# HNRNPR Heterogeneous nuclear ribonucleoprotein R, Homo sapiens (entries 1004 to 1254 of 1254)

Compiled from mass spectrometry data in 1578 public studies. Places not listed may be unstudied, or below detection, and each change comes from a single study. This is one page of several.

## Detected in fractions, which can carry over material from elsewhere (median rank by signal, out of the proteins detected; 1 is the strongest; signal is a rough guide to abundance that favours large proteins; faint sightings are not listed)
NCI-H358 cells in decellularized lung scaffold, extracellular matrix extract (Homo sapiens with Rattus norvegicus)	rank 450 of 3000 (1 study)
substantia nigra pars compacta, neuromelanin granules	rank 290 of 1200 (1 study)
16HBE14o- cells, microvesicles (Homo sapiens with Mycobacteroides abscessus)	rank 570 of 4500 (1 study)
glioblastoma cells, culture medium	rank 410 of 2300 (2 studies, 290 to 530)
JEG-3 cells, extracellular vesicles (Homo sapiens with Zika virus)	rank 340 of 1600 (1 study)
KE-37 cells, centrosomes	rank 470 of 3000 (1 study)
retina, RIPA buffer extract	rank 580 of 4600 (1 study)
pancreatic cancer stem cells, culture medium	rank 330 of 1400 (1 study)
pancreatic cancer cell lines, culture medium	rank 560 of 4100 (1 study)
REH cells, cell surface	rank 420 of 2300 (1 study)
HEK293 cells, mitochondria	rank 740 of 6900 (3 studies, 440 to 1100)
SW480 cells, culture medium	rank 540 of 3700 (2 studies, 530 to 550)
HL-60 cells, SMA-resistant membranes	rank 330 of 1400 (1 study)
OE21 cells, culture medium	rank 320 of 1200 (1 study)
colorectal cancer cell lines, culture medium	rank 590 of 4100 (1 study)
keratinocytes, integrin adhesion complexes	rank 350 of 1500 (1 study)
iPSC-derived motor neurons, synaptosomes	rank 530 of 3300 (1 study)
MIHA cells, extracellular vesicles	rank 390 of 1800 (1 study)
cerebral organoids, extracellular vesicles	rank 330 of 1300 (1 study)
A549 cells, culture medium	rank 500 of 2900 (2 studies, 350 to 640)
MHCCLM3 cells, extracellular vesicles	rank 360 of 1500 (1 study)
ARH-77 cells, cell surface	rank 470 of 2500 (1 study)
16HBE14o- cells, extracellular vesicles	rank 330 of 1200 (1 study)
PNT2 cells, membranes	rank 530 of 3000 (1 study)
HUVEC, culture medium	rank 540 of 3100 (1 study)
MDA-MB-468 cells, culture medium	rank 480 of 2400 (1 study)
COLO 205 cells, extracellular vesicles	rank 450 of 2100 (1 study)
vascular smooth muscle cells, extracellular vesicles	rank 610 of 3900 (1 study)
circulating angiogenic cells, culture medium	rank 330 of 1100 (1 study)
apoptotic bodies, extracellular vesicles	rank 480 of 2200 (1 study)
LoVo cells, culture medium	rank 460 of 2100 (1 study)
JEG-3 cells, extracellular vesicles	rank 410 of 1600 (1 study)
pancreatic ductal adenocarcinoma cells, secretome	rank 560 of 3100 (1 study)
THP-1 cells, culture medium	rank 450 of 2000 (1 study)
BEL-1 cells, cell surface	rank 500 of 2300 (1 study)
MEG-01 cells, secretome	rank 500 of 2300 (1 study)
HNSCC cell lines, culture medium	rank 580 of 3000 (1 study)
HEK293T cells, extracellular vesicles	rank 520 of 2300 (4 studies, 420 to 680)
HBEC34-KT cells, culture medium	rank 400 of 1400 (1 study)
iPSC-derived astrocytes, culture medium	rank 600 of 3100 (1 study)
Caco-2 cells, culture medium	rank 500 of 2200 (1 study)
HCT116 cells, culture medium	rank 530 of 2400 (2 studies, 520 to 540)
Jurkat cells, SMA-resistant membranes	rank 420 of 1500 (1 study)
SUIT-2 cells, culture medium	rank 480 of 1900 (1 study)
RS4;11 cells, cell surface	rank 570 of 2600 (1 study)
PANC-1 cells, culture medium	rank 590 of 2800 (1 study)
HS-5 cells, culture medium	rank 490 of 1900 (1 study)
SK-N-BE(2)-C cells, plasma membrane	rank 800 of 4900 (1 study)
MDA-MB-231 cells, culture medium	rank 600 of 2800 (2 studies, 440 to 770)
MOLM-13 cells, mitochondria	rank 520 of 2100 (1 study)
liver, low-speed pellet	rank 690 of 3600 (1 study)
pancreatic cancer cell lines, cell surface	rank 690 of 3600 (1 study)
LoVo cells, extracellular vesicles	rank 520 of 2000 (1 study)
MIA PaCa-2 cells, culture medium	rank 600 of 2600 (2 studies, 590 to 600)
COLO 205 cells, culture medium	rank 570 of 2200 (1 study)
HT-29 cells, culture medium	rank 560 of 2200 (1 study)
bronchial epithelial cells, mucus	rank 770 of 4000 (1 study)
HEK293 cells, soluble fraction	rank 820 of 4300 (1 study)
MDA-MB-231 cells, cytosol	rank 810 of 4200 (1 study)
liver, RIPA-soluble fraction	rank 600 of 2200 (1 study)
cancer-associated fibroblasts, culture medium	rank 810 of 4100 (1 study)
IMR-5 cells, plasma membrane	rank 850 of 4500 (1 study)
KM12L4a cells, culture medium	rank 670 of 2700 (1 study)
SH-SY5Y cells, cell surface	rank 620 of 2300 (1 study)
liver, microsomes	rank 800 of 3800 (1 study)
PC-3 cells, membranes	rank 880 of 4600 (1 study)
SK-N-AS cells, plasma membrane	rank 860 of 4400 (1 study)
fibroblasts, cytosol	rank 1000 of 6100 (1 study)
LNCaP cells, extracellular vesicles	rank 830 of 3800 (1 study)
angular gyrus, sarkosyl-insoluble fraction	rank 1200 of 7500 (1 study)
neuroblastoma xenograft, plasma membrane	rank 920 of 4500 (1 study)
BEAS-2B cells, cytoplasm	rank 850 of 3800 (1 study)
MCF7 cells, extracellular vesicles	rank 710 of 2600 (1 study)
iPSC-derived astrocytes, extracellular vesicles (Homo sapiens with JC polyomavirus)	rank 850 of 3600 (1 study)
colorectal cancer organoids, culture medium	rank 860 of 3700 (1 study)
nasal epithelial cells, mucus	rank 890 of 4000 (1 study)
metastatic melanoma tissue, extracellular vesicles	rank 1100 of 6000 (1 study)
MOLM-14 cells, extracellular vesicles	rank 790 of 2800 (1 study)
AMO-1 cells, cell surface	rank 790 of 2800 (2 studies, 600 to 970)
U2OS cells, mitochondria-enriched membranes	rank 950 of 3900 (1 study)
IMR-90 cells, soluble fraction	rank 1300 of 7100 (1 study)
MDA-MB-231 cells, membranes	rank 1000 of 4300 (1 study)
fibroblasts, cytosol (Homo sapiens with Murine respirovirus)	rank 1200 of 5900 (1 study)
hippocampus, lysis buffer extract	rank 1000 of 4300 (1 study)
NBL-S cells, plasma membrane	rank 1100 of 4800 (1 study)
NB-EBC1 cells, plasma membrane	rank 1100 of 5000 (1 study)
umbilical vein endothelial cells, mitochondria	rank 860 of 2900 (1 study)
MM.1S cells, cell surface	rank 870 of 2900 (1 study)
ASC52telo cells, extracellular vesicles	rank 980 of 3700 (1 study)
HEK293F cells, microsomes	rank 970 of 3500 (1 study)
foreskin fibroblasts, cytoplasm	rank 1500 of 5900 (1 study)
A549 cells, late endosomes (Homo sapiens with Influenza A virus)	rank 2100 of 7200 (1 study)

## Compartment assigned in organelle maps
nucleus	U2OS cells, NCI-H1975 cells, NCI-H2009 cells, NCI-H727 cells, MRC-5 cells, HEK293 cells, SGBS adipocytes, THP-1 cells, iNeurons, HCT116 cells, CFBE41o- cells
nucleus, including nucleolus	HCC827 cells, MCF7 cells, NCI-H322 cells, U251 cells

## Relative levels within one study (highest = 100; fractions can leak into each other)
embryoid bodies 100, embryonic stem cells 77, foreskin fibroblasts 55
REH cells cell surface 100, BEL-1 cells cell surface 59, RS4;11 cells cell surface 58, SUP-B15 cells cell surface 37, down to EBV B lymphoblastoid cells cell surface 20
KG-1a cells 100, Kasumi-1 cells 98, KG-1 cells 90, HEL92.1.7 cells 89, down to SET-2 cells 49
A375 cells 100, RPMI-7951 cells 86, SK-MEL-1 cells 68, G-361 cells 66, down to SK-MEL-3 cells 43
cerebral cortex 100, medial ganglionic eminence 65, striatum 61, lateral ganglionic eminence 57, down to subplate 28
SK-BR-3 cells membranes 100, PNT2 cells membranes 73, Caco-2 cells membranes 16
induced pluripotent stem cells 100, iPSC-derived endothelial cells 39, HUVEC 29
fractions of trophectoderm stem cells: nanovesicles 100, whole 93, extracellular vesicles 4
stromal vascular fraction 100, white adipose tissue 52, adipocytes 46
K562 cells 100, Jurkat cells 81, LPS141 cells 79, BLM cells 73, down to SK-MEL-147 cells 44
SW1990 cells 100, AsPC-1 cells 83, HPAC cells 71, PANC-1 cells 62, down to Panc 10.05 cells 37
PANC-1 and stellate cell co-culture 100, PANC-1 cells 89, pancreatic stellate cells 40
fractions of neural stem cells: nucleus 100, cytosol 22, whole 18
fractions of HEK293T cells: microsomes 100, whole 52, REEP5-positive ER membrane vesicles 37
fractions of HEK293T cells: microsomes 100, whole 50, SEC61b-positive ER membrane vesicles 43
fractions of aorta: heparin cation exchange peak 100, whole extract 10, anion exchange late peak 1
fractions of MDA-MB-231 cells: large extracellular vesicles 100, small extracellular vesicles 93, blebbisomes 76, motile vesicles 36

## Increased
human bone marrow reticulocytes vs human circulating reticulocytes isolated from peripheral blood; bone marrow (immature) reticulocytes vs circulating reticulocytes: 2.8x (n=4)
surgically resected breast tissue from patients with triple-negative breast cancer; triple-negative breast tumor vs matched adjacent non-tumor tissue: 1.5x (n=9)
human cerebral organoids derived from stem cells; day 25 vs day 0 of differentiation: 1.8x (n=4)
human cerebral organoids derived from stem cells; day 43 vs day 0 of differentiation: 1.4x (n=4)
10-week cortical organoids differentiated from human induced pluripotent stem cells vs human induced pluripotent stem cells (UCLiOO017-A-1 line); cortical organoids (IDMA medium) vs undifferentiated iPSCs: 1.5x (n=3)
human cultured cells; cysteine vs untreated: 1.6x (n=3)
human neural stem cells differentiated in culture for 14 days vs human neural stem cells in culture; 14 days of differentiation (PBS) vs undifferentiated: 1.5x (n=3)
human neocortex-derived neuroepithelial stem cell cultures; 30 days of differentiation vs undifferentiated stem cells: 1.5x (n=3)
human neocortex-derived neuroepithelial stem cell cultures; 60 days of differentiation vs undifferentiated stem cells: 1.8x (n=3)
human neocortex-derived neuroepithelial stem cell cultures; 90 days of differentiation vs undifferentiated stem cells: 1.7x (n=3)
embryoid bodies differentiated from human hi12 iPSCs vs human hi12 induced pluripotent stem cells; embryoid bodies vs iPSCs: 1.4x (n=3)
human HEK293 cells; MRPS31 knockout vs wild type: 1.5x (n=4)
mitochondria isolated from human HEK293 cells; GTPBP8 knockout vs wild type: 1.7x (n=3)
differentiated human HepaRG liver cells; 10 µM tebufenpyrad vs DMSO control, 24 h: 1.7x (n=3)
polysomes isolated from human Huh7 cells; poliovirus (3 h) vs mock: 2.3x (n=3)
polysomes isolated from human Huh7 cells; poliovirus (4 h) vs mock: 3.1x (n=3)
induced hepatocytes differentiated from human iPSCs in culture vs human induced pluripotent stem cells; induced hepatocytes vs iPSCs, both control: 1.6x (n=5)
H9 human embryonic stem cells differentiating into induced neurons by NGN2 induction; day 6 vs day 0 of neuronal differentiation: 1.4x (n=2)
H9 human embryonic stem cells differentiating into induced neurons by NGN2 induction; day 8 vs day 0 of neuronal differentiation: 1.4x (n=2)
H9 human embryonic stem cells differentiating into induced neurons by NGN2 induction; day 10 vs day 0 of neuronal differentiation: 1.4x (n=2)
H9 human embryonic stem cells differentiating into induced neurons by NGN2 induction; day 12 vs day 0 of neuronal differentiation: 1.7x (n=2)
human induced pluripotent stem cells 201B7 vs human dermal fibroblasts HDF1388 in culture; iPSC 201B7 vs parental dermal fibroblasts: 2.5x (n=3)
small extracellular vesicles from the supernatant of human iPSC-derived astrocytes; JC polyomavirus infection (day 14) vs mock infection: 3.6x (n=4)
small extracellular vesicles from the supernatant of human iPSC-derived astrocytes; JC polyomavirus infection (day 21) vs mock infection: 5x (n=4)
small extracellular vesicles from the supernatant of human iPSC-derived astrocytes; JC polyomavirus infection (day 28) vs mock infection: 7.6x (n=4)
small extracellular vesicles from the supernatant of human iPSC-derived astrocytes; TNFα and IL-1β stimulation (14 days) vs unstimulated: 2.1x (n=5)
human KOLF2.1J iPSCs differentiated into neurons in culture; day 3 of neuronal differentiation vs undifferentiated iPSCs: 1.9x (n=5)
human KOLF2.1J iPSCs differentiated into neurons in culture; day 7 of neuronal differentiation vs undifferentiated iPSCs: 3.1x (n=5)
human KOLF2.1J iPSCs differentiated into neurons in culture; day 10 of neuronal differentiation vs undifferentiated iPSCs: 2.4x (n=5)
human KOLF2.1J iPSCs differentiated into neurons in culture; day 14 of neuronal differentiation vs undifferentiated iPSCs: 2.4x (n=5); this study has 2 more such comparisons
human NGN3-inducible iPSC-derived neurons (NGN3m line) differentiated in culture; day 5 vs day 0 of doxycycline-induced NGN3 differentiation: 2.5x (n=3)
human NGN3-inducible iPSC-derived neurons (NGN3m line) differentiated in culture; day 5 vs day 3 of doxycycline-induced NGN3 differentiation: 1.7x (n=3)
human Ff-I01 iPSCs differentiated into hepatocyte-like cells in 2D culture; day 4 of differentiation vs day 0 iPSCs: 1.4x (n=2)
human Ff-I01 iPSCs differentiated into hepatocyte-like cells in 2D culture; day 7 of differentiation vs day 0 iPSCs: 1.5x (n=3)
human Ff-I01 iPSCs differentiated into hepatocyte-like cells in 2D culture; day 9 of differentiation vs day 0 iPSCs: 1.7x (n=3)
human Ff-I01 iPSCs differentiated into hepatocyte-like cells in 2D culture; day 11 of differentiation vs day 0 iPSCs: 2.2x (n=3); this study has 2 more such comparisons
liver tissue from patients with hepatocellular carcinoma; hepatocellular carcinoma tumor vs adjacent non-tumor tissue: 1.5x (n=124)
formalin-fixed paraffin-embedded liver tissue from patients with hepatocellular carcinoma; lymphocyte-rich hepatocellular carcinoma vs adjacent normal tissue: 1.6x (n=13)
early-stage non-small cell lung cancer tumours; large cell neuroendocrine carcinoma vs adenocarcinoma: 1.3x (n=10)
extracellular vesicles secreted by human MOLM-14 acute myeloid leukemia cells; 100 nM crenolanib vs DMSO control: 1.5x (n=3)
extracellular vesicles secreted by human MOLM-14 acute myeloid leukemia cells; 10 nM crenolanib plus 50 nM HPI-1 vs DMSO control: 1.3x (n=3)
neural progenitor cells differentiated from human induced pluripotent stem cells vs human induced pluripotent stem cells; neural progenitor cells vs pluripotent stem cells: 1.6x (n=6)
3D neural stem cell spheroids derived from human SBAD2 iPSCs by neural induction vs human SBAD2 induced pluripotent stem cells; day 21 neural stem cells vs day 0 iPSCs: 1.7x (n=5)
formalin-fixed paraffin-embedded pancreas tissue from people; pancreatoblastoma vs normal: 1.7x (n=9)
in vitro differentiated human SGBS adipocytes; 10 µM TBBPA vs DMSO (8 days): 2.2x (n=4)
formalin-fixed paraffin-embedded soft tissue sarcoma tumours from patients; synovial sarcoma vs undifferentiated pleomorphic sarcoma: 2.3x (n=8)
3D aggregates of human embryonic stem cell-derived cardiomyocytes (H9 line), 60 days old; sham-irradiated cultures at 7 days vs 1 day: 1.6x (n=5)
human pluripotent stem cells differentiating into cerebral organoids; 4 days vs 0 min of differentiation: 1.5x (n=4)
human pluripotent stem cells differentiating into cerebral organoids; 8 days vs 0 min of differentiation: 1.5x (n=4)
patient-derived SU-DIPGXIII diffuse midline glioma cells; FB23-2 (8 µM, 24 h) vs DMSO: 1.9x (n=3)
human SW620 colorectal cancer cells; oxaliplatin vs untreated, both with OGT knockdown: 1.6x (n=3)
human SW620 colorectal adenocarcinoma cells vs human SW480 colorectal adenocarcinoma cells; SW620 vs SW480 cells: 1.5x (n=3)
culture supernatant of human U937 cells; TNF plus Smac mimetic plus IDN-6556 (3 h) vs untreated: 1.7x (n=4)
culture supernatant of human U937 cells; TNF plus Smac mimetic plus IDN-6556 (7 h) vs untreated: 1.7x (n=4)
human U937 promonocytic cells; DON vs untreated: 1.4x (n=3)
human U937 promonocytic cells; DON plus prostratin vs untreated: 1.4x (n=3)

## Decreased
primary B cells isolated from human peripheral blood and cultured; EBV infection (28 days) vs uninfected: 1.3x (n=3)
large extracellular vesicles isolated from blood plasma of healthy adults; 7 days storage vs immediate processing, citrate tube: 38x (n=3)
conditioned medium of human DiFi colorectal cancer cells; 3D bioreactor vs 2D plate culture, supermeres: 3.2x (n=3)
esophageal biopsies from humans; Barrett's esophagus vs normal esophagus: 3.8x (n=5)
culture medium of human HaCaT keratinocytes; V8 protease (24 h) vs vehicle control: 2.7x (n=5)
human HEK293T cells; cysteine-free medium vs complete medium (24 h): 1.7x (n=4)
CD34-positive hematopoietic stem cells from mobilized peripheral blood of healthy donors, expanded in vitro; 14 days on 2D polystyrene vs day 0: 1.7x (n=4)
CD34-positive hematopoietic stem cells from mobilized peripheral blood of healthy donors, expanded in vitro; 14 days on 3D PDMS scaffolds vs day 0: 1.9x (n=4)
human induced pluripotent stem cells undergoing hepatogenic differentiation; day 20 of HC3X differentiation vs day 0 undifferentiated: 1.6x (n=4)
human hTERT RPE-1 retinal pigment epithelial cells; ionizing radiation-induced senescence vs proliferating cells: 2.2x (n=4)
human Huh7 hepatoma cells; SARS-CoV infection (48 h) vs mock: 1.4x (n=3)
NP-40-soluble fraction of human IMR90 lung fibroblasts; replicative senescent vs proliferative, both ATP-supplemented: 1.5x (n=4)
proliferative early-passage human IMR90 lung fibroblasts; Inflachromene (5 days) vs untreated: 1.5x (n=3)
human iPSC-derived NGN2-induced glial-free excitatory neurons (igNeurons) differentiated from iPSCs; day 40 neurons vs undifferentiated iPSCs: 1.9x (n=3)
human iPSC-derived cardiomyocytes; day 60 vs day 5 of maturation, cTnC D65A mutant: 1.9x (n=3)
human iPSC-derived endothelial cells vs human induced pluripotent stem cells; iPSC-derived endothelial cells (day 21) vs undifferentiated iPSCs: 2.1x (n=3)
human jejunal enteroids derived from adult stem cells; apical-out suspension culture vs Matrigel culture, both in differentiation medium for 6 days: 1.5x (n=4)
lysosomes isolated by Lyso-IP from human K562 CRISPRi cells (total lysosomal extract); MYLIP knockdown vs non-targeting control: 1.7x (n=3)
lysosomes isolated by Lyso-IP from human K562 CRISPRi cells (total lysosomal extract); ATP6V1E1 knockdown vs non-targeting control: 2.4x (n=3)
human LNCaP prostate cancer cells vs human RWPE-1 benign prostate epithelial cells; LNCaP prostate cancer cells vs benign RWPE-1 cells, both in MEM: 1.7x (n=3)
surgically resected lung tissue from lung adenocarcinoma patients; lung adenocarcinoma vs matched adjacent normal lung: 1.6x (n=22)
membrane proteins from human lung adenocarcinoma cell lines; CL1-5 cell line vs CL1-0 cell line: 1.9x (n=3)
monocyte-derived myeloid cells from healthy human blood donors vs monocytes from healthy human blood donors; M2 macrophages vs monocytes: 1.9x (n=3)
human MCF-7 breast cancer cells; 3T3-L1A-derived extracellular vesicles (2 µg/ml, 48 h) vs untreated: 1.6x (n=9)
human MDA-MB-231 breast cancer cells; palbociclib (7 days) vs DMSO, in serum-containing medium: 1.9x (n=2)
human MDA-MB-231 breast cancer cells; palbociclib (7 days) vs DMSO, serum-free medium for the last 24 h: 1.7x (n=3)
WHO grade I meningioma tumour tissue from patients; formalin-fixed paraffin-embedded vs fresh frozen preservation: 1.7x (n=8)
immortalized human skeletal muscle cells (7304.1 line) in differentiation medium vs immortalized human skeletal muscle cells (7304.1 line) in proliferation medium; differentiation medium vs proliferation medium: 2.1x (n=3)
human PC3 prostate cancer cells vs human RWPE-1 benign prostate epithelial cells; PC3 prostate cancer cells vs benign RWPE-1 cells, both in MEM: 1.6x (n=3)
prostate tissue from men after radical prostatectomy; prostate cancer (all five grades pooled) vs benign prostatic hyperplasia: 1.7x (n=5)
human ReNcell neural stem cells differentiated into neurons; day 18 vs day 0 of neuronal induction, 2D culture: 1.4x (n=2)
human RPE1 cells arrested in G1 with palbociclib; palbociclib alone (enlarged) vs palbociclib plus Torin1 for 6 days: 1.4x (n=3)
DNA-cross-linked proteins purified (PxP) from human RPE1 cells; 6 h recovery vs no recovery after 1.75 mM formaldehyde, wild type: 6.8x (n=3)
DNA-cross-linked proteins purified (PxP) from human RPE1 cells; 6 h recovery vs no recovery after 1.75 mM formaldehyde, CSB knockout: 6.8x (n=3)
culture supernatant of human THP-1 cells; TNF plus cycloheximide (4 h) vs before treatment: 2x (n=4)
human WI-38 fibroblast cells; aging vs control: 2.1x

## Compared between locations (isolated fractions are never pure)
Homo sapiens; primary adipocytes vs stromal vascular fraction: 2.2x lower (n=7)
guanidine-HCl extracts of thoracic aortic aneurysm tissue from patients; anion exchange late peak vs protein extract: 11x lower (n=4)
guanidine-HCl extracts of thoracic aortic aneurysm tissue from patients; heparin cation exchange peak vs protein extract: 6.6x higher (n=4)
archival FFPE triple-negative breast cancer tissue, laser-microdissected cellular neighborhoods; immune-enriched vs tumor-enriched cellular neighborhood: 1.7x lower (n=4)
Homo sapiens culture medium; CAF secretome vs colorectal cancer cell secretome: 1.4x lower (n=9)
Homo sapiens CD4+ T cells; nucleus vs cytosol, resting cells: 33x higher (n=3)
cortical brain tissue of healthy adult humans; isolated cerebral vessels vs bulk cortical tissue: 2.5x higher (n=4)
Homo sapiens cultured cells; nucleus vs cytoplasm in mock-infected cells: 90x higher (n=4)
conditioned medium of human DiFi colorectal cancer cells; supermeres vs extracellular vesicle pellet, 2D culture: 2.3x higher (n=3)
formalin-fixed paraffin-embedded mid-gestation human fetal brain tissue (14-16 gestational weeks); dorsal subventricular zone vs cerebral cortex: 2.5x lower (n=6)
Homo sapiens; foreskin fibroblasts vs H9 embryonic stem cells: 1.4x lower (n=3)
Homo sapiens; foreskin fibroblasts vs HS980 embryonic stem cells: 1.3x lower (n=3)
Homo sapiens foreskin fibroblasts; nuclear vs cytoplasmic fraction, mock-infected: 47x higher (n=3)
Homo sapiens HEK293 cells; plasma membrane vs whole cell lysate: 12x lower (n=3)
Homo sapiens HEK293F cells; nuclear fraction vs cytoplasmic fraction: 16x higher (n=4)
human HEK293T cells expressing cleavable epitope-tagged REEP5; microsomes vs cell lysate: 1.9x higher (n=3)
human HEK293T cells expressing cleavable epitope-tagged SEC61b; microsomes vs cell lysate: 1.9x higher (n=3)
Homo sapiens; HepG2 cells vs PH5CH hepatocytes: 1.6x higher (n=3)
Homo sapiens; HT-29 cells vs iPSCs: 1.5x higher (n=3)
Homo sapiens; HUVECs vs iPSCs: 2.8x lower (n=3)
Homo sapiens iPSC-derived cortical neurons; neurites vs somata, wild-type ZNF804A: 1.8x lower (n=5)
Homo sapiens; KURAMOCHI vs NIHOVCAR3 cells: 1.6x higher (n=6)
sorted cells of the IDH1-mutant astrocytoma-derived line LGG275 after growth factor withdrawal; CD44-negative GLAST-negative oligodendrocyte-like cells vs CD44-positive GLAST-positive astrocyte-like cells: 1.5x higher (n=3)
Homo sapiens; low-density vs normal-density neutrophils, both from G-CSF-treated donors: 1.6x higher (n=6)
Homo sapiens; low-density vs normal-density neutrophils, both after surgery: 2.1x higher (n=4)
extracellular vesicles from human MDA-MB-231 breast cancer cells; MoVes vs small EVs: 2.5x lower (n=3)
human neural stem cells; nucleus vs whole cell input: 5.4x higher (n=4)
human neural stem cells; nucleus vs cytosol: 4.5x higher (n=4)
Homo sapiens; stroma vs tumor epithelium: 2.4x lower (n=15)
Homo sapiens; PC3 vs 22RV1 cells, both vehicle controls in full medium: 1.6x higher (n=2)
Homo sapiens; tumor cell compartment vs stroma compartment, primary tumor: 2.4x higher (n=12)
formalin-fixed paraffin-embedded mid-gestation human fetal brain tissue (14-16 gestational weeks); spinal cord vs cerebral cortex: 2.6x lower (n=6)
human SW480 colorectal cancer cells; small extracellular vesicles vs cell lysate: 46x lower (n=3)
human SW480 colorectal cancer cells; small membrane-bound remnants vs cell lysate: 5.9x lower (n=3)
human SW620 colorectal cancer cells; large extracellular vesicles vs cell lysate: 39x lower (n=3)
human SW620 colorectal cancer cells; small membrane-bound remnants vs cell lysate: 5.5x lower (n=3)
Homo sapiens trophectoderm stem cells; extracellular vesicles vs whole cell lysate: 19x lower (n=6)
Homo sapiens; whole adipose tissue vs stromal vascular fraction: 1.9x lower (n=7)

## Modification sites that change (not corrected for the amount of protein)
K126 acetylation (O43390): human HAP1 cells; HDAC3 knockout with catalytically inactive HDAC3 vs wild type: 1.5x higher (n=3)
S118 phosphorylation (O43390): human PANC-1 pancreatic carcinoma cells; vvDD-IL2 vaccinia virus infection vs mock: 2.3x higher (n=4)
S23 phosphorylation (O43390): human pluripotent stem cells differentiating into cerebral organoids; 4 days vs 0 min of differentiation: 1.7x higher (n=4)
S23 phosphorylation (O43390): human pluripotent stem cells differentiating into cerebral organoids; 8 days vs 0 min of differentiation: 1.7x higher (n=4)
S252 phosphorylation (O43390): human BL-2 Burkitt lymphoma cells; 30 min anti-IgM stimulation vs unstimulated, both with DMSO solvent: 1.8x higher (n=2)
S252 phosphorylation (O43390): human pluripotent stem cells differentiating into cerebral organoids; 4 days vs 0 min of differentiation: 1.4x lower (n=4)
S252 phosphorylation (O43390): human pluripotent stem cells differentiating into cerebral organoids; 8 days vs 0 min of differentiation: 1.5x lower (n=4)
Y434 phosphotyrosine (O43390): human TMD8 lymphoma cells expressing BTK; BTK L528W vs wild-type BTK, both DMSO-treated: 1.5x higher (n=2)
Y434 phosphotyrosine (O43390): human TMD8 lymphoma cells expressing BTK; pirtobrutinib vs DMSO in wild-type BTK cells: 1.6x higher (n=2)
Y434 phosphotyrosine (O43390): human TMD8 lymphoma cells expressing BTK; pirtobrutinib vs DMSO in BTK L528W cells: 1.4x higher (n=3)